== Bos taurus DNA fragmentation factor subunit alpha (DFFA) ==

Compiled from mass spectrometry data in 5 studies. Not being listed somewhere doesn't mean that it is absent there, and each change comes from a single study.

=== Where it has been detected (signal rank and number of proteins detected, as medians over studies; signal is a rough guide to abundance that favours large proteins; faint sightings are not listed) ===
* granulosa cells	rank 1700 of 4100 (1 study)
* testis	rank 1900 of 4400 (1 study)
* MDBK cells (Bos taurus with Caprine alphaherpesvirus 1)	rank 1800 of 3100 (1 study)
* MDBK cells	rank 1800 of 3100 (1 study)
* kidney	rank 2600 of 5200 (1 study)
* rumen epithelium	rank 2100 of 3000 (1 study)